SPP1 – Sucrose-phosphatase 1 in Zea mays [Q9FQ11]

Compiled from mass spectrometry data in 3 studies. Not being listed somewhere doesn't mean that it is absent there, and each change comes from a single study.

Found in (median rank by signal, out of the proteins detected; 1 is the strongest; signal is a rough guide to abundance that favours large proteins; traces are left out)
* root	#640 of 5200 (1 study)
* leaf	#410 of 1200 (1 study)

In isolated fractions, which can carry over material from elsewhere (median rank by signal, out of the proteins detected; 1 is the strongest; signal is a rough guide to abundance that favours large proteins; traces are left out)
* leaf, depleted of abundant proteins	#610 of 2100 (1 study)